Smarce1, SWI/SNF-related matrix-associated actin-dependent regulator of chromatin subfamily E member 1 in Mus musculus [O54941] (entries 1 to 175 of 350)

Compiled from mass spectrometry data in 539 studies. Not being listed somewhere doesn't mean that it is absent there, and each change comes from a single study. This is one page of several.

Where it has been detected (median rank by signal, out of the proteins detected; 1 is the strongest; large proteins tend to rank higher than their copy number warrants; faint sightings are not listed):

  E0771 cells | rank 400 of 6000 (1 study)
  orthotopic ovarian tumor | rank 240 of 930 (1 study)
  preMegE bone marrow progenitors | rank 550 of 4200 (1 study)
  hepatoma cells | rank 830 of 8600 (1 study)
  cancer-associated fibroblasts | rank 690 of 5500 (1 study)
  blood progenitor cells | rank 880 of 8300 (1 study)
  Neuro-2a cells | rank 930 of 6900 (3 studies, 780 to 1600)
  posterior presomitic mesoderm | rank 990 of 7400 (1 study)
  preCFU-E bone marrow progenitors | rank 780 of 4400 (1 study)
  forebrain excitatory neurons | rank 820 of 4700 (1 study)
  neuroblastoma tumor | rank 1100 of 8200 (2 studies, 940 to 1200)
  mini-oocytes | rank 960 of 6000 (1 study)
  lung adenocarcinoma cells | rank 930 of 5500 (1 study)
  bone marrow pro/pre-B cells | rank 810 of 4200 (1 study)
  somites | rank 1100 of 7500 (1 study)
  anterior presomitic mesoderm | rank 1100 of 7500 (1 study)
  fetal liver HSPCs | rank 790 of 3800 (1 study)
  hematopoietic progenitor cells | rank 1100 of 6600 (1 study)
  pre-B cells | rank 720 of 3000 (2 studies, 390 to 1000)
  induced regulatory T cells | rank 810 of 3800 (1 study)
  spleen B cells | rank 1000 of 5900 (2 studies, 980 to 1100)
  femur | rank 1100 of 6200 (1 study)
  pluripotent stem cells | rank 1100 of 7000 (1 study)
  B cells | rank 1000 of 6000 (3 studies, 1000 to 1700)
  retinal progenitor cells | rank 930 of 4700 (1 study)
  head | rank 1100 of 5800 (1 study)
  embryo head | rank 1200 of 7400 (1 study)
  T cells | rank 1000 of 5100 (4 studies, 940 to 1600)
  pancreatic epithelial cells | rank 1100 of 5400 (1 study)
  AML cells | rank 1100 of 5600 (1 study)
  Hoxb8-FL cells | rank 770 of 2600 (1 study)
  pelvis | rank 1200 of 6100 (1 study)
  naive CD4+ T cells | rank 910 of 3500 (4 studies, 540 to 1400)
  forearm bone | rank 1200 of 6400 (1 study)
  Hoxb8 progenitor cells | rank 1100 of 4800 (1 study)
  neocortex | rank 1100 of 5100 (1 study)
  MutuDC cells | rank 1300 of 6400 (1 study)
  bone marrow inflammatory monocytes | rank 1300 of 6700 (1 study)
  CD8+ T cells | rank 1300 of 6500 (14 studies, middle half 1200 to 1700)
  blood basophils | rank 990 of 3700 (1 study)
  kidney medullary cells | rank 1100 of 4200 (1 study)
  CD4+ T cells | rank 1300 of 6600 (8 studies, middle half 1200 to 1400)
  embryonic cerebral cortex | rank 1300 of 6200 (2 studies, 1200 to 1400)
  activated splenocytes | rank 1200 of 5000 (1 study)
  Th2 cells | rank 1400 of 7200 (2 studies, 1300 to 1600)
  thymus | rank 1500 of 7900 (2 studies)
  embryo | rank 1300 of 5700 (1 study)
  blastocyst | rank 1100 of 4300 (4 studies, 780 to 2200)
  microglia | rank 1400 of 6100 (8 studies, middle half 1100 to 2000)
  spleen T cells | rank 1000 of 3300 (1 study)
  lymph node T cells | rank 1500 of 7000 (1 study)
  spinal cord neural stem cells | rank 1300 of 5400 (1 study)
  dentate gyrus granule cell layer | rank 1100 of 3700 (1 study)
  ML-1 cells | rank 1500 of 7000 (1 study)
  peritoneal mast cells | rank 1200 of 4700 (1 study)
  KP-1 cells | rank 1100 of 3600 (1 study)
  cochlea | rank 700 of 1500 (1 study)
  MEF cells | rank 1300 of 5100 (1 study)
  cecal submucosal edema | rank 850 of 2100 (1 study)
  spinal cord stem cell cultures | rank 1300 of 4900 (1 study)
  neural progenitor cells | rank 1300 of 4600 (2 studies, 1200 to 1500)
  spermatogonia | rank 1500 of 5900 (2 studies, 1100 to 1900)
  small cell lung cancer cells | rank 1500 of 5700 (1 study)
  lung neutrophils | rank 1300 of 4200 (1 study)
  small intestine | rank 1500 of 6000 (2 studies, 700 to 2300)
  colon epithelium (Mus musculus with Citrobacter rodentium) | rank 1600 of 6300 (1 study)
  cortical neurons (Mus musculus with West Nile virus) | rank 1400 of 4800 (1 study)
  tail tendon | rank 960 of 2300 (1 study)
  bone marrow neutrophils | rank 1300 of 4000 (3 studies, 1000 to 2600)
  hematopoietic stem cells | rank 790 of 1500 (3 studies, 300 to 950)
  pancreatic cancer cells | rank 1700 of 7100 (1 study)
  cortical cultures (Mus musculus with Human alphaherpesvirus 1) | rank 1300 of 4100 (1 study)
  peritoneal exudate cells | rank 1400 of 4700 (1 study)
  cortical neurons | rank 1600 of 5800 (6 studies, 910 to 2000)
  inhibitory forebrain neurons | rank 1300 of 3800 (1 study)
  leukemia stem cells | rank 1600 of 6100 (2 studies, 1400 to 1800)
  fibroblasts | rank 1700 of 6400 (2 studies, 1500 to 1900)
  neural stem cells | rank 1300 of 4000 (3 studies, 1300 to 1400)
  activated CD4+ T cells | rank 1400 of 4600 (2 studies, 870 to 2000)
  embryonic stem cells | rank 1500 of 4900 (26 studies, middle half 1200 to 1700)
  J774A.1 cells | rank 1600 of 5900 (1 study)
  IMG microglial cells | rank 1900 of 7700 (2 studies, 1600 to 2200)
  forebrain | rank 1900 of 7600 (1 study)
  lens | rank 1200 of 3200 (1 study)
  B16 cells | rank 1600 of 5600 (1 study)
  dorsal root ganglion macrophages | rank 930 of 1900 (1 study)
  calvaria | rank 1500 of 4600 (1 study)
  cytotoxic T cells | rank 1800 of 6600 (5 studies, 1300 to 2100)
  activated B cells | rank 1900 of 7800 (2 studies, 1400 to 2500)
  lineage-negative bone marrow cells | rank 1400 of 4000 (1 study)
  natural killer cells | rank 1500 of 4600 (2 studies, 1100 to 1800)
  KPK cells | rank 1300 of 3700 (1 study)
  LLC cells | rank 1600 of 5500 (1 study)
  mesangial cells | rank 1300 of 3500 (1 study)
  intestinal crypts | rank 1400 of 3800 (2 studies, 1200 to 1500)
  marginal zone B cells | rank 1600 of 4900 (1 study)
  splenic marginal zone B cells | rank 1600 of 4900 (1 study)
  retina | rank 1500 of 4500 (12 studies, middle half 1200 to 1700)
  LSK hematopoietic stem and progenitor cells | rank 890 of 1500 (1 study)
  Pfa1 cells | rank 1500 of 4100 (1 study)
  intestinal organoids | rank 1500 of 4600 (3 studies, 1400 to 1900)
  peritoneal macrophages | rank 1900 of 6800 (1 study)
  glomerulus | rank 1600 of 5100 (4 studies, 1300 to 2900)
  glomerular endothelial cells | rank 1500 of 4000 (1 study)
  cortical GFP-negative cells | rank 1300 of 3200 (1 study)
  mast cells | rank 1900 of 6600 (1 study)
  Ba/F3 cells | rank 1600 of 4900 (3 studies, 1500 to 2000)
  ovary | rank 2000 of 6900 (2 studies, 1900 to 2000)
  naive CD8+ T cells | rank 1600 of 4700 (2 studies, 1200 to 2000)
  renal proximal tubule cells | rank 1100 of 2000 (1 study)
  dorsal root ganglion | rank 2100 of 7900 (3 studies, 1900 to 2300)
  spleen | rank 2000 of 7000 (10 studies, middle half 1600 to 2400)
  morula | rank 1600 of 4300 (2 studies, 1400 to 1700)
  glomeruli | rank 2400 of 9700 (1 study)
  mIMCD-3 cells | rank 1700 of 5100 (2 studies, 1500 to 2000)
  Y1 cells | rank 1400 of 3400 (1 study)
  pancreatic islets | rank 2100 of 7200 (4 studies, 1500 to 2900)
  Th17 cells | rank 1700 of 4600 (2 studies, 1200 to 2100)
  RAW264.7 cells | rank 1700 of 4900 (5 studies, 740 to 2100)
  pancreatic beta cells | rank 1300 of 2700 (2 studies, 450 to 2100)
  BMA3.1A7 cells | rank 1800 of 5500 (1 study)
  macrophages | rank 1800 of 5500 (2 studies, 1600 to 2100)
  splenic red pulp macrophages | rank 2000 of 6400 (1 study)
  cultured microglia | rank 2100 of 7000 (1 study)
  intestinal epithelial cells | rank 2100 of 7300 (1 study)
  AML12 cells | rank 1600 of 4100 (3 studies, 1500 to 1700)
  cerebellum | rank 2000 of 6000 (7 studies, 1400 to 2700)
  spermatocytes | rank 2100 of 7000 (1 study)
  cortical cultures | rank 1600 of 4200 (1 study)
  BV-2 cells | rank 2000 of 6200 (3 studies, 1600 to 2900)
  gastruloids | rank 1800 of 5000 (1 study)
  splenic CD4+ T cells | rank 1100 of 1700 (1 study)
  round spermatids | rank 2000 of 6100 (2 studies, 1700 to 2400)
  muscle stem cells | rank 2000 of 5900 (2 studies, 1900 to 2100)
  preosteoclasts | rank 1900 of 5600 (1 study)
  podocytes | rank 1900 of 5500 (2 studies, 1600 to 2200)
  iKras PDAC cells | rank 1900 of 5100 (1 study)
  C2C12 myotubes | rank 1900 of 5400 (2 studies, 1100 to 2700)
  lung tumor | rank 1800 of 5000 (2 studies, 800 to 2900)
  B16-F10 cells | rank 2300 of 7400 (1 study)
  Hoxb8-derived neutrophils | rank 1600 of 3900 (1 study)
  pancreatic cancer organoids | rank 1900 of 5100 (1 study)
  mammary tumor cells | rank 1400 of 2800 (2 studies, 1100 to 1700)
  CLU177 cells | rank 1700 of 4100 (1 study)
  ileum | rank 2100 of 6100 (1 study)
  embryonic fibroblasts | rank 1900 of 5300 (24 studies, middle half 1500 to 2000)
  bone marrow monocytes | rank 1700 of 4100 (1 study)
  paw skin | rank 2200 of 6900 (2 studies)
  T-cell blasts | rank 1700 of 4100 (1 study)
  NIH-3T3 cells | rank 1900 of 4900 (7 studies, 1600 to 2100)
  distal colon | rank 2100 of 6000 (1 study)
  dentate gyrus | rank 1900 of 4700 (1 study)
  colon epithelial cells | rank 1900 of 4700 (5 studies, 1500 to 2200)
  olfactory bulb | rank 2000 of 5200 (2 studies)
  EpH4 cells | rank 1200 of 1800 (1 study)
  cardiac outflow tract | rank 2200 of 6200 (1 study)
  jejunum | rank 2300 of 6700 (2 studies, 1900 to 2600)
  primary myoblasts | rank 2000 of 5000 (2 studies, 1300 to 2700)
  intestine | rank 2400 of 7600 (3 studies, 1400 to 3100)
  proximal colon | rank 2200 of 5900 (1 study)
  lung | rank 2200 of 6000 (16 studies, middle half 1700 to 2900)
  frontal cortex | rank 2100 of 5400 (2 studies, 1600 to 2500)
  diaphragm | rank 2200 of 6100 (1 study)
  skin fibroblasts | rank 2100 of 5400 (1 study)
  activated T cells | rank 1400 of 2300 (1 study)
  muscle satellite cells | rank 1500 of 2700 (1 study)
  liver-recruited macrophages | rank 2000 of 4600 (1 study)
  bone marrow-derived macrophages | rank 2200 of 5600 (10 studies, middle half 2000 to 2500)
  Paneth cells | rank 2000 of 4600 (1 study)
  cerebral cortex | rank 2400 of 6700 (8 studies, middle half 1900 to 3300)
  hippocampal CA pyramidal cell layer | rank 1800 of 3800 (1 study)
  Hepa 1-6 cells | rank 2300 of 6100 (2 studies, 1800 to 2900)
  spinal cord macrophages | rank 2700 of 8400 (1 study)
  kidney glomerulus | rank 2800 of 8800 (1 study)
  RIL-175 cells | rank 1300 of 1900 (1 study)